**PLPBP (Pyridoxal phosphate homeostasis protein) in Bos taurus**

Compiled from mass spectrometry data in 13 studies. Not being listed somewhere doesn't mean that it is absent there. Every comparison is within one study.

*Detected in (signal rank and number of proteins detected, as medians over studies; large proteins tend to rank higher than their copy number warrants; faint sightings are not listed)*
submandibular gland [rank 440 of 3100 (1 study)]
kidney [rank 1300 of 5200 (1 study)]
testis [rank 1200 of 4400 (1 study)]
anterior pituitary [rank 1200 of 3800 (1 study)]
vitreous humor [rank 650 of 1200 (1 study)]
blastocyst [rank 960 of 2300 (1 study)]
cerebral cortex [rank 820 of 1200 (1 study)]
arcuate nucleus [rank 1600 of 4300 (1 study)]
granulosa cells [rank 1500 of 4100 (1 study)]
soft palate epithelial cells (Bos taurus with Foot-and-mouth disease virus) [rank 1400 of 2400 (1 study)]
cumulus cells [rank 1400 of 2100 (1 study)]

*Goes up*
pools of 4 in vivo-developed embryos from Holstein donor cows | blastocyst vs 8-12 cell stage | 7.5× (n=4)

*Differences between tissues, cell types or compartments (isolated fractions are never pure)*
Bos taurus decellularized extracellular matrix | endometrium vs oviduct | 1.9× higher (n=10)